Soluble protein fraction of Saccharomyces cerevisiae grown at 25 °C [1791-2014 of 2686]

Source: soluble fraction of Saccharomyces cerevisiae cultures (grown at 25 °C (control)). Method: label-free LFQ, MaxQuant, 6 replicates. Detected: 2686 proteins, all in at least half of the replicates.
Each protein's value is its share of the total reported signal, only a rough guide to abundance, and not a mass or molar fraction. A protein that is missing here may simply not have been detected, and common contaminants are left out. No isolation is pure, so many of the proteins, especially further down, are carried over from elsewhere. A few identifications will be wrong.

1791. SGD1, Suppressor of glycerol defect protein 1 [Q06132]  9.6 ppm, usual location: nucleus and nucleolus
1792. GDA1, Guanosine-diphosphatase [P32621]  9.6 ppm, usual location: Golgi
1793. ECM4, Glutathione S-transferase omega-like 2 [P36156]  9.5 ppm, usual location: cytoplasm
1794. STE12, Protein STE12 [P13574]  9.5 ppm, usual location: nucleus
1795. TRS31, Trafficking protein particle complex subunit 31 [Q03337]  9.5 ppm, usual location: Golgi and endoplasmic reticulum
1796. PSY2, Serine/threonine-protein phosphatase 4 regulatory subunit 3 [P40164]  9.5 ppm, usual location: nucleus
1797. AIM46, Altered inheritance of mitochondria protein 46, mitochondrial [P38885]  9.4 ppm, usual location: mitochondrion
1798. ERG11, Lanosterol 14-alpha demethylase CYP51 [P10614]  9.4 ppm, usual location: endoplasmic reticulum
1799. IGO1, mRNA stability protein IGO1 [P53897]  9.4 ppm
1800. RET1, DNA-directed RNA polymerase III subunit RPC2 [P22276]  9.4 ppm, usual location: nucleus
1801. RGD2, Rho-GTPase-activating protein RGD2 [P43556]  9.4 ppm
1802. NBP35, Cytosolic Fe-S cluster assembly factor NBP35 [P52920]  9.3 ppm, usual location: cytoplasm and nucleus
1803. PSY4, Serine/threonine-protein phosphatase 4 regulatory subunit 2 [P38193]  9.3 ppm, usual location: nucleus
1804. TRP1, N-(5'-phosphoribosyl)anthranilate isomerase [P00912]  9.3 ppm
1805. YPK2, Serine/threonine-protein kinase YPK2/YKR2 [P18961]  9.2 ppm, usual location: cytoplasm
1806. CKB2, Casein kinase II subunit beta' [P38930]  9.2 ppm
1807. VMA22, Vacuolar ATPase assembly protein VMA22 [P38784]  9.2 ppm
1808. RTR1, RNA polymerase II subunit B1 CTD phosphatase RTR1 [P40084]  9.2 ppm, usual location: cytoplasm and nucleus
1809. SSU72, RNA polymerase II subunit A C-terminal domain phosphatase SSU72 [P53538]  9.2 ppm, usual location: nucleus
1810. VPS74, Vacuolar protein sorting-associated protein 74 [Q06385]  9.2 ppm, usual location: Golgi
1811. VPS8, Vacuolar protein sorting-associated protein 8 [P39702]  9.1 ppm, usual location: Golgi
1812. SGV1, Serine/threonine-protein kinase BUR1 [P23293]  9.1 ppm, usual location: nucleus
1813. MIX17, Mitochondrial intermembrane space cysteine motif-containing protein MIX17 [Q03667]  9.1 ppm, usual location: mitochondrion
1814. IML2, Inclusion body clearance protein IML2 [P47031]  9.1 ppm, usual location: cytoplasm and nucleus
1815. TY2A-C/TY2A-DR3/TY2A-OR1/…, Transposon Ty2-C Gag polyprotein [P25383]  9 ppm, usual location: cytoplasm
1816. DEG1, tRNA pseudouridine(38/39) synthase [P31115]  9 ppm, usual location: nucleus
1817. VTS1, RNA-binding protein VTS1 [Q08831]  9 ppm, usual location: cytoplasm and cytosol
1818. GEA1, ARF guanine-nucleotide exchange factor 1 [P47102]  9 ppm, usual location: cytoplasm and cytosol
1819. DNF2, Phospholipid-transporting ATPase DNF2 [Q12675]  9 ppm, usual location: cell membrane
1820. GRH1, GRASP65 homolog protein 1 [Q04410]  9 ppm, usual location: cytoplasm and Golgi
1821. CCL1, Cyclin CCL1 [P37366]  8.9 ppm
1822. PDE2, 3',5'-cyclic-nucleotide phosphodiesterase 2 [P06776]  8.9 ppm
1823. TPK3, cAMP-dependent protein kinase type 3 [P05986]  8.9 ppm
1824. BEM4, GTPase-GDP dissociation stimulator BEM4 [P39011]  8.9 ppm, usual location: nucleus and cytoplasm
1825. RKR1, E3 ubiquitin-protein ligase listerin [Q04781]  8.9 ppm, usual location: nucleus and cytoplasm
1826. BOI2, BEM1-interacting protein 2 [P39969]  8.9 ppm, usual location: bud and bud neck
1827. DID2, Vacuolar protein-sorting-associated protein 46 [P69771]  8.8 ppm, usual location: endosome membrane and endomembrane system
1828. CDC34, Ubiquitin-conjugating enzyme E2-34 kDa [P14682]  8.8 ppm, usual location: cytoplasm and nucleus
1829. OCA2, Tyrosine-protein phosphatase-like protein OCA2 [P53949]  8.8 ppm, usual location: cytoplasm
1830. AIM3, Altered inheritance of mitochondria protein 3 [P38266]  8.8 ppm, usual location: membrane raft
1831. MNN5, Alpha-1,2-mannosyltransferase MNN5 [P46982]  8.8 ppm, usual location: Golgi
1832. PMT2, Dolichyl-phosphate-mannose--protein mannosyltransferase 2 [P31382]  8.8 ppm, usual location: endoplasmic reticulum
1833. SPT23, Protein SPT23 [P35210]  8.8 ppm
1834. RSM24, Small ribosomal subunit protein mS35 [Q03976]  8.7 ppm, usual location: mitochondrion
1835. YJR096W, Uncharacterized oxidoreductase YJR096W [P47137]  8.7 ppm
1836. SWH1, Oxysterol-binding protein homolog 1 [P35845]  8.7 ppm, usual location: Golgi and nucleus
1837. RRP8, 25S rRNA (adenine(645)-N(1))-methyltransferase [P38961]  8.7 ppm, usual location: nucleus and nucleolus
1838. ECT1, Ethanolamine-phosphate cytidylyltransferase [P33412]  8.7 ppm, usual location: cytoplasm and nucleus
1839. CFT1, Protein CFT1 [Q06632]  8.7 ppm, usual location: nucleus
1840. GPN2, GPN-loop GTPase 2 [Q08726]  8.7 ppm, usual location: cytoplasm
1841. PLB1, Lysophospholipase 1 [P39105]  8.7 ppm, usual location: cell membrane
1842. TPM2, Tropomyosin-2 [P40414]  8.7 ppm, usual location: cytoplasm and cytoskeleton
1843. SWD2, COMPASS component SWD2 [P36104]  8.6 ppm, usual location: nucleus and chromosome
1844. BRE1, E3 ubiquitin-protein ligase BRE1 [Q07457]  8.6 ppm, usual location: nucleus
1845. ECM30, Protein ECM30 [Q06673]  8.6 ppm, usual location: cytoplasm
1846. LDB7, Chromatin structure-remodeling complex protein RSC14 [P38210]  8.6 ppm, usual location: nucleus
1847. MCM1, Pheromone receptor transcription factor [P11746]  8.5 ppm, usual location: nucleus
1848. BZZ1, Protein BZZ1 [P38822]  8.5 ppm, usual location: cytoplasm and cytoskeleton
1849. MTR2, mRNA transport regulator MTR2 [P34232]  8.5 ppm, usual location: nucleus
1850. YSH1, Endoribonuclease YSH1 [Q06224]  8.5 ppm, usual location: nucleus
1851. PEX5, Peroxisomal targeting signal receptor [P35056]  8.5 ppm, usual location: cytoplasm and cytosol
1852. CTT1, Catalase T [P06115]  8.4 ppm, usual location: cytoplasm
1853. TYW3, tRNA wybutosine-synthesizing protein 3 [P53177]  8.4 ppm
1854. COG8, Conserved oligomeric Golgi complex subunit 8 [Q04632]  8.4 ppm, usual location: Golgi
1855. MAK5, ATP-dependent RNA helicase MAK5 [P38112]  8.4 ppm, usual location: nucleus and nucleolus
1856. MPP6, M-phase phosphoprotein 6 homolog [P53725]  8.4 ppm, usual location: nucleus
1857. MRPS9, Small ribosomal subunit protein uS9m [P38120]  8.4 ppm, usual location: mitochondrion
1858. IVY1, Protein IVY1 [Q04934]  8.3 ppm, usual location: vacuole
1859. CRG1, Probable S-adenosylmethionine-dependent methyltransferase CRG1 [P38892]  8.3 ppm, usual location: cytoplasm
1860. YHR097C, Uncharacterized protein YHR097C [P38809]  8.3 ppm, usual location: cytoplasm and nucleus
1861. YPP1, Cargo-transport protein YPP1 [P46951]  8.3 ppm, usual location: cytoplasmic granule and cell membrane
1862. IFA38, Very-long-chain 3-oxoacyl-CoA reductase [P38286]  8.2 ppm, usual location: endoplasmic reticulum
1863. APJ1, J domain-containing protein APJ1 [P53940]  8.2 ppm, usual location: cytoplasm and nucleus
1864. TOF2, Topoisomerase 1-associated factor 2 [Q02208]  8.2 ppm, usual location: nucleus
1865. SGF73, SAGA complex subunit SGF73 [P53165]  8.2 ppm, usual location: nucleus and cytoplasm
1866. TAF1, Transcription initiation factor TFIID subunit 1 [P46677]  8.2 ppm, usual location: nucleus
1867. PHA2, Probable prephenate dehydratase [P32452]  8.2 ppm, usual location: cytoplasm
1868. UBP3, Ubiquitin carboxyl-terminal hydrolase 3 [Q01477]  8.2 ppm
1869. VID22, Vacuolar import and degradation protein 22 [Q05934]  8.2 ppm, usual location: cell membrane and nucleus
1870. NOP8, 60S ribosome subunit biogenesis protein NOP8 [Q08287]  8.1 ppm, usual location: nucleus and nucleolus
1871. RSR1, Ras-related protein RSR1 [P13856]  8.1 ppm, usual location: cell membrane
1872. VPS75, Vacuolar protein sorting-associated protein 75 [P53853]  8.1 ppm, usual location: nucleus
1873. TDA1, Serine/threonine-protein kinase TDA1 [Q03533]  8.1 ppm, usual location: cytoplasm and nucleus
1874. GRS2, Glycine--tRNA ligase 2 [Q06817]  8.1 ppm, usual location: cytoplasm
1875. MVP1, Sorting nexin MVP1 [P40959]  8.1 ppm, usual location: cytoplasm and endosome membrane
1876. MOB1, DBF2 kinase activator protein MOB1 [P40484]  8.1 ppm, usual location: cytoplasm and nucleus
1877. OSH2, Oxysterol-binding protein homolog 2 [Q12451]  8 ppm, usual location: cell membrane and endoplasmic reticulum
1878. MRPL10, Large ribosomal subunit protein uL15m [P36520]  8 ppm, usual location: mitochondrion
1879. HDA2, HDA1 complex subunit 2 [Q06629]  8 ppm, usual location: nucleus
1880. CDS1, Phosphatidate cytidylyltransferase [P38221]  8 ppm, usual location: endoplasmic reticulum and cytoplasmic vesicle
1881. SET2, Histone-lysine N-methyltransferase, H3 lysine-36 specific [P46995]  8 ppm, usual location: nucleus and chromosome
1882. RRD1, Serine/threonine-protein phosphatase 2A activator 1 [P40454]  8 ppm, usual location: cytoplasm and nucleus
1883. AFG1, Protein AFG1 [P32317]  7.9 ppm
1884. KEX1, Pheromone-processing carboxypeptidase KEX1 [P09620]  7.9 ppm, usual location: Golgi
1885. OCA5, Oxidant-induced cell-cycle arrest protein 5 [P38738]  7.9 ppm, usual location: cytoplasm
1886. TRX3, Thioredoxin-3, mitochondrial [P25372]  7.9 ppm, usual location: mitochondrion
1887. NAB6, RNA-binding protein NAB6 [Q03735]  7.9 ppm, usual location: cytoplasm
1888. NCE103, Carbonic anhydrase [P53615]  7.9 ppm, usual location: cytoplasm and nucleus
1889. SMC4, Structural maintenance of chromosomes protein 4 [Q12267]  7.9 ppm, usual location: nucleus and cytoplasm
1890. PET10, Protein PET10 [P36139]  7.9 ppm, usual location: lipid droplet and membrane
1891. DBR1, Lariat debranching enzyme [P24309]  7.9 ppm, usual location: nucleus and cytoplasm
1892. TAH18, NADPH-dependent diflavin oxidoreductase 1 [Q12181]  7.9 ppm, usual location: cytoplasm and mitochondrion
1893. RPL34A/RPL34B, Large ribosomal subunit protein eL34A [P87262]  7.8 ppm, usual location: cytoplasm
1894. EFM2, Protein-lysine N-methyltransferase EFM2 [P38347]  7.8 ppm, usual location: cytoplasm
1895. VPS24, Vacuolar protein-sorting-associated protein 24 [P36095]  7.8 ppm, usual location: endosome membrane and endomembrane system
1896. NUP53, Nucleoporin NUP53 [Q03790]  7.8 ppm, usual location: nucleus and nuclear pore complex
1897. SIZ1, E3 SUMO-protein ligase SIZ1 [Q04195]  7.7 ppm, usual location: cytoplasm and nucleus
1898. TCB3, Tricalbin-3 [Q03640]  7.7 ppm, usual location: cell membrane and endoplasmic reticulum
1899. ECM32, Putative ATP-dependent RNA helicase ECM32 [P32644]  7.7 ppm, usual location: cytoplasm
1900. YHR122W, MIP18 family protein YHR122W [P38829]  7.7 ppm
1901. FIP1, Pre-mRNA polyadenylation factor FIP1 [P45976]  7.7 ppm, usual location: nucleus
1902. YNL193W, Uncharacterized protein YNL193W [P53870]  7.7 ppm
1903. OCA6, Putative tyrosine-protein phosphatase OCA6 [Q12454]  7.6 ppm, usual location: cytoplasm
1904. KKQ8, Probable serine/threonine-protein kinase KKQ8 [P36004]  7.6 ppm, usual location: cytoplasm
1905. MRM1, rRNA methyltransferase 1, mitochondrial [P25270]  7.6 ppm, usual location: mitochondrion
1906. MCM4, DNA replication licensing factor MCM4 [P30665]  7.6 ppm, usual location: nucleus
1907. RFC4, Replication factor C subunit 4 [P40339]  7.6 ppm, usual location: nucleus
1908. VBA4, Vacuolar basic amino acid transporter 4 [Q04602]  7.6 ppm, usual location: vacuole
1909. FRK1, Fatty acyl-CoA synthetase and RNA processing-associated kinase 1 [Q03002]  7.5 ppm, usual location: cytoplasm
1910. RAD3, General transcription and DNA repair factor IIH helicase subunit XPD/RAD3 [P06839]  7.5 ppm, usual location: nucleus
1911. YJL193W, Uncharacterized transporter YJL193W [P39542]  7.5 ppm, usual location: membrane
1912. HDA1, Histone deacetylase HDA1 [P53973]  7.5 ppm, usual location: nucleus
1913. MAK10, N-alpha-acetyltransferase 35, NatC auxiliary subunit [Q02197]  7.5 ppm, usual location: cytoplasm
1914. IES1, Ino eighty subunit 1 [P43579]  7.5 ppm, usual location: nucleus
1915. MIG1, Regulatory protein MIG1 [P27705]  7.5 ppm, usual location: nucleus
1916. MLP2, Protein MLP2 [P40457]  7.5 ppm, usual location: nucleus and cytoplasm
1917. TIM23, Mitochondrial import inner membrane translocase subunit TIM23 [P32897]  7.4 ppm, usual location: mitochondrion
1918. RCM1, 25S rRNA (cytosine(2278)-C(5))-methyltransferase [P53972]  7.4 ppm, usual location: nucleus and nucleolus
1919. YLR287C, Uncharacterized protein YLR287C [Q05881]  7.4 ppm, usual location: cytoplasm
1920. SLF1, Protein SLF1 [Q12034]  7.4 ppm
1921. SHE4, SWI5-dependent HO expression protein 4 [P51534]  7.4 ppm, usual location: cytoplasm
1922. SIF2, SIR4-interacting protein SIF2 [P38262]  7.4 ppm, usual location: nucleus
1923. ECM25, Protein ECM25 [P32525]  7.4 ppm, usual location: cytoplasm
1924. OPI10, Protein OPI10 [Q08202]  7.4 ppm, usual location: cytoplasm and nucleus
1925. CTR86, Ataxin-10 homolog [P25355]  7.3 ppm, usual location: cytoplasm
1926. VHS2, Protein VHS2 [P40463]  7.3 ppm, usual location: cytoplasm
1927. HAT1, Histone acetyltransferase type B catalytic subunit [Q12341]  7.3 ppm, usual location: cytoplasm and nucleus
1928. SRB6, Mediator of RNA polymerase II transcription subunit 22 [P32570]  7.3 ppm, usual location: nucleus
1929. SNF7, Vacuolar-sorting protein SNF7 [P39929]  7.3 ppm, usual location: cytoplasm and endosome membrane
1930. THO2, THO complex subunit 2 [P53552]  7.2 ppm, usual location: nucleus
1931. MRPL6, Large ribosomal subunit protein uL6m [P32904]  7.2 ppm, usual location: mitochondrion
1932. NUP42, Nucleoporin NUP42 [P49686]  7.2 ppm, usual location: nucleus and nuclear pore complex
1933. DAS1, F-box protein DAS1 [P47005]  7.2 ppm
1934. MED6, Mediator of RNA polymerase II transcription subunit 6 [P38782]  7.2 ppm, usual location: nucleus
1935. OM45, Mitochondrial outer membrane protein OM45 [P16547]  7.2 ppm, usual location: mitochondrion
1936. PHO91, Low-affinity phosphate transporter PHO91 [P27514]  7.1 ppm, usual location: vacuole
1937. LAM1, Membrane-anchored lipid-binding protein LAM1 [P38851]  7.1 ppm, usual location: mitochondrion and endoplasmic reticulum
1938. NOP19, Nucleolar protein 19 [P53317]  7.1 ppm, usual location: nucleus and nucleolus
1939. VPS35, Vacuolar protein sorting-associated protein 35 [P34110]  7.1 ppm, usual location: membrane
1940. ALG11, GDP-Man:Man(3)GlcNAc(2)-PP-Dol alpha-1,2-mannosyltransferase [P53954]  7.1 ppm, usual location: endoplasmic reticulum
1941. ERV1, Mitochondrial FAD-linked sulfhydryl oxidase ERV1 [P27882]  7.1 ppm, usual location: mitochondrion
1942. SEC2, Rab guanine nucleotide exchange factor SEC2 [P17065]  7.1 ppm, usual location: bud neck and bud tip
1943. IMP4, U3 small nucleolar ribonucleoprotein protein IMP4 [P53941]  7 ppm, usual location: nucleus and nucleolus
1944. FMP52, Protein FMP52, mitochondrial [P40008]  7 ppm, usual location: mitochondrion
1945. YLR278C, Uncharacterized transcriptional regulatory protein YLR278C [Q05854]  7 ppm, usual location: nucleus
1946. YPR127W, Putative pyridoxal reductase [Q06494]  7 ppm, usual location: cytoplasm and nucleus
1947. SET5, Histone-lysine N-methyltransferase SET5 [P38890]  7 ppm, usual location: nucleus and chromosome
1948. BIK1, Nuclear fusion protein BIK1 [P11709]  7 ppm, usual location: cytoplasm and cytoskeleton
1949. MRPS17, Small ribosomal subunit protein uS17m [Q03246]  6.9 ppm, usual location: mitochondrion
1950. PHO85, Cyclin-dependent protein kinase PHO85 [P17157]  6.9 ppm, usual location: cytoplasm and nucleus
1951. CDC123, Translation initiation factor eIF2 assembly protein [Q05791]  6.9 ppm, usual location: cytoplasm
1952. LOC1, 60S ribosomal subunit assembly/export protein LOC1 [P43586]  6.9 ppm, usual location: nucleus and nucleolus
1953. EDC3, Enhancer of mRNA-decapping protein 3 [P39998]  6.9 ppm, usual location: cytoplasm and p-body
1954. MDS3, Negative regulator of sporulation MDS3 [P53094]  6.9 ppm, usual location: cytoplasm
1955. YDR262W, FAS1 domain-containing protein YDR262W [Q12331]  6.9 ppm, usual location: vacuole
1956. MRPL19, Large ribosomal subunit protein uL11m [P53875]  6.9 ppm, usual location: mitochondrion
1957. PTM1, Membrane protein PTM1 [P32857]  6.8 ppm, usual location: Golgi and early endosome membrane
1958. VMS1, tRNA endonuclease VMS1 [Q04311]  6.8 ppm, usual location: cytoplasm and mitochondrion
1959. PPA2, Inorganic pyrophosphatase, mitochondrial [P28239]  6.8 ppm, usual location: mitochondrion
1960. BRE5, UBP3-associated protein BRE5 [P53741]  6.8 ppm
1961. DUG3, Probable glutamine amidotransferase DUG3 [P53871]  6.8 ppm, usual location: cytoplasm
1962. YAF9, Protein AF-9 homolog [P53930]  6.8 ppm, usual location: cytoplasm and nucleus
1963. FOB1, DNA replication fork-blocking protein FOB1 [O13329]  6.7 ppm, usual location: nucleus and nucleolus
1964. CPD1, 2',3'-cyclic-nucleotide 3'-phosphodiesterase [P53314]  6.7 ppm, usual location: Golgi
1965. RNH202, Ribonuclease H2 subunit B [Q05635]  6.7 ppm, usual location: nucleus
1966. COQ1, Hexaprenyl pyrophosphate synthase, mitochondrial [P18900]  6.7 ppm, usual location: mitochondrion
1967. CDC53, Cell division control protein 53 [Q12018]  6.7 ppm, usual location: cytoplasm and nucleus
1968. TCB2, Tricalbin-2 [P48231]  6.7 ppm, usual location: cell membrane and endoplasmic reticulum
1969. PRP8, Pre-mRNA-splicing factor 8 [P33334]  6.7 ppm, usual location: nucleus
1970. CYR1, Adenylate cyclase [P08678]  6.6 ppm
1971. RPC34, DNA-directed RNA polymerase III subunit RPC6 [P32910]  6.6 ppm, usual location: nucleus
1972. MOG1, Nuclear import protein MOG1 [P47123]  6.6 ppm, usual location: nucleus
1973. SMC5, Structural maintenance of chromosomes protein 5 [Q08204]  6.6 ppm, usual location: nucleus and chromosome
1974. PBP4, Protein PBP4 [Q07362]  6.6 ppm, usual location: cytoplasm and nucleus
1975. ATG3, Autophagy-related protein 3 [P40344]  6.6 ppm, usual location: cytoplasm and mitochondrion
1976. SLY41, Uncharacterized transporter SLY41 [P22215]  6.5 ppm, usual location: membrane
1977. TAF9, SAGA complex/transcription factor TFIID complex subunit TAF9 [Q05027]  6.5 ppm, usual location: nucleus
1978. KIN28, Serine/threonine-protein kinase KIN28 [P06242]  6.5 ppm, usual location: nucleus
1979. NIC96, Nucleoporin NIC96 [P34077]  6.5 ppm, usual location: nucleus and nuclear pore complex
1980. MAK3, N-alpha-acetyltransferase 30 [Q03503]  6.5 ppm, usual location: cytoplasm and nucleus
1981. ERG27, 3-keto-steroid reductase ERG27 [Q12452]  6.5 ppm, usual location: endoplasmic reticulum and lipid droplet
1982. YPK3, Serine/threonine-protein kinase YPK3 [P38070]  6.5 ppm, usual location: cytoplasm
1983. SCJ1, DnaJ-related protein SCJ1 [P25303]  6.4 ppm, usual location: endoplasmic reticulum
1984. SET3, SET domain-containing protein 3 [P36124]  6.4 ppm
1985. MAD2, Mitotic spindle checkpoint component MAD2 [P40958]  6.4 ppm, usual location: nucleus
1986. KAR3, Kinesin-like protein KAR3 [P17119]  6.4 ppm, usual location: cytoplasm and cytoskeleton
1987. ELP6, Elongator complex protein 6 [Q04868]  6.4 ppm, usual location: cytoplasm and nucleus
1988. MRPL35, Large ribosomal subunit protein mL38 [Q06678]  6.4 ppm, usual location: mitochondrion
1989. LDB19, Protein LDB19 [Q12502]  6.4 ppm, usual location: cytoplasm and Golgi
1990. YBP2, YAP1-binding protein 2 [P53169]  6.3 ppm, usual location: cytoplasm
1991. TMT1, Trans-aconitate 3-methyltransferase [P32643]  6.3 ppm, usual location: cytoplasm
1992. SPP41, Protein SPP41 [P38904]  6.3 ppm, usual location: nucleus
1993. DUF1, DUB-associated factor 1 [Q99247]  6.3 ppm, usual location: cytoplasm
1994. IRR1, Cohesin subunit SCC3 [P40541]  6.3 ppm, usual location: nucleus and chromosome
1995. VAC14, Vacuole morphology and inheritance protein 14 [Q06708]  6.3 ppm, usual location: vacuole
1996. MED1, Mediator of RNA polymerase II transcription subunit 1 [Q12321]  6.3 ppm, usual location: nucleus
1997. HNT2, Bis(5'-adenosyl)-triphosphatase [P49775]  6.3 ppm, usual location: cytoplasm and nucleus
1998. TRM13, tRNA:m(4)X modification enzyme TRM13 [Q12383]  6.2 ppm, usual location: cytoplasm and nucleus
1999. MIA40, Mitochondrial intermembrane space import and assembly protein 40 [P36046]  6.2 ppm, usual location: mitochondrion
2000. RRP7, Ribosomal RNA-processing protein 7 [P25368]  6.2 ppm, usual location: nucleus and nucleolus
2001. GDH3, NADP-specific glutamate dehydrogenase 2 [P39708]  6.2 ppm
2002. IPI1, Pre-rRNA-processing protein IPI1 [P38803]  6.2 ppm, usual location: nucleus
2003. RPB10, DNA-directed RNA polymerases I, II, and III subunit RPABC5 [P22139]  6.2 ppm, usual location: nucleus and nucleolus
2004. BUL1, Ubiquitin ligase-binding protein BUL1 [P48524]  6.2 ppm, usual location: cytoplasm
2005. NPR1, Nitrogen permease reactivator protein [P22211]  6.2 ppm, usual location: cytoplasm
2006. DHR2, Probable ATP-dependent RNA helicase DHR2 [P36009]  6.2 ppm, usual location: nucleus and nucleolus
2007. SNU114, Pre-mRNA-splicing factor SNU114 [P36048]  6.2 ppm, usual location: nucleus
2008. ARG82, Inositol polyphosphate multikinase [P07250]  6.2 ppm, usual location: nucleus
2009. SGN1, RNA-binding protein SGN1 [P40561]  6.2 ppm, usual location: cytoplasm
2010. MSK1, Lysine--tRNA ligase, mitochondrial [P32048]  6.1 ppm, usual location: mitochondrion
2011. ARH1, Probable NADPH:adrenodoxin oxidoreductase, mitochondrial [P48360]  6.1 ppm, usual location: mitochondrion
2012. YER034W, Uncharacterized protein YER034W [P40022]  6.1 ppm
2013. GTS1, Protein GTS1 [P40956]  6.1 ppm, usual location: nucleus
2014. ENB1, Siderophore iron transporter ENB1 [Q08299]  6.1 ppm, usual location: endosome membrane